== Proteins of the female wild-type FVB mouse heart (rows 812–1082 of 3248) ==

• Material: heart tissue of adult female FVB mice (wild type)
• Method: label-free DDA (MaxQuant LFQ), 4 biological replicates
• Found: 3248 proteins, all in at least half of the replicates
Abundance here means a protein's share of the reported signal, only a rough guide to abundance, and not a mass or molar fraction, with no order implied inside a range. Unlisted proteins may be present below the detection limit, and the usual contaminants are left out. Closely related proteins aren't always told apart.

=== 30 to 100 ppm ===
Abcb10; Abce1; Abhd11; Acacb; Acad11; Acot7; Acot9/Acot10; Acox1; Acp6; Acsf3; Add1; Adh5; Afg1l; Akr1b10; Amacr; Anxa1; Anxa11; Anxa3; Anxa7; Ap2m1; Apobec2; Apoe; Arf1/Arf3/Arf2; Arl6ip5.
Arpc1a; Arpc1b; Arpc3; Atp5f1e; B2m; Bcam; Bckdk; Bgn; Ca1; Cacna2d1; Camk2g; Capn1; Cav3; Cdc37; Chchd10; Cisd2; Clpx; Cltb; Clu; Cmbl; Cnn2; Coa3; Cobll1; Comt.
Copa; Cops3; Cops4; Cox20; Cox7a1; Cox7a2l; Cpox; Csnk2a2; Cul5; Cyb5r1; Dars1; Dctn1; Dcun1d2; Ddt; Ddx39b/Ddx39a; Dglucy; Dhodh; Dhx9; Dnaja2; Dnaja4; Dnajb4; Dnm2; Dsc2; Dst.
Eif1; Eif3c; Eif3j2/Eif3j1; Eif4b; Eif4h; Elob; Emilin1; Eml2; Esyt1; Ethe1; Fam136a; Farsa; Farsb; Fblim1; Fhod3; Fkbp4; Fus; Fxn; Fxr1; Fyb1; Fyco1; G3bp1; Gal3st4; Gars1.
Gart; Gc; Gcdh; Gk; Glrx; Gmpr; Gnb1; Gpc1; Gpt; Gpx3; Gpx4; Grsf1; Gstm5; Gstz1; Gyg1; Hagh; Hccs; Hmgb2; Hnrnpa1; Hnrnpl; Hnrnpr; Hrg; Hspa4l; Iba57.
Ighg3; Iqgap1; Irgm1; Iscu; Itga6; Ivns1abp; Kars1; Ktn1; L2hgdh; Lmod2; Lnpep; Lta4h; Lypla1; Mapk1; Mapre2; Mapt; Matr3; Mcee; Mdp1; Mecp2; Metap2; Mmrn1; Mpst; Mrpl41.
Mrps30; Mrrf; Myo18a; Neb; Nherf2; Nlrx1; Nol3; Npm1; Nsf; Nsfl1c; Nt5c1a; Ociad1; Osbp; Oxsr1; Paics; Palmd; Pcbp2; Pdia4; Pdpr; Pf4; Pgd; Pgp; Pgrmc2; Plin5.
Pls1; Pm20d2; Pmm2; Pmpcb; Pnpt1; Ppa1; Ppib; Ppid; Ppp1r7; Prelp; Prkaa2; Prkaca; Prkar2a; Prob1; Psma6; Psma7/Psma8; Psmb1; Psmb2; Psmb5; Psmc1; Psmc4; Psmc5; Psmd3; Psmd5.
Psmd6; Psmd9; Ptges3; Pura; Q8VE95 (UPF0598 protein C8orf82 homolog); Rab21; Rab5c; Rab7a; Rars1; Rock2; Rpl12; Rpl15; Rpl18; Rpl27; Rpl31; Rpl3l; Rpl8; Rplp1; Rps11; Rps14; Rps17; Rps27; Rps28; Rps7.
Rrbp1; Rtn3; S100a6; Samhd1; Sars2; Sec23a; Septin10; Septin7; Serbp1; Serpinb6b; Sgcb; Sirt5; Slc25a42; Slc27a1; Slc2a4; Sord; Sos2; Srsf2; Stat1; Strap; Syncrip; Taldo1; Tango2; Tars2.
Tf; Tfam; Tgfbi; Timm50; Timm8a1; Timm9; Tinagl1; Tkt; Tmem65; Tollip; Tomm70; Tpp2; Trim54; Tsfm; Tst; Ttc38; Tuba1a; Txn2; Txnl1; Txnrd1; Ube2v1/Ube2v2; Uchl3/Uchl4; Ufm1; Uso1.
Usp9x; Vat1; Vta1; Vwa5a; Xpnpep1; Yars1; Zyx.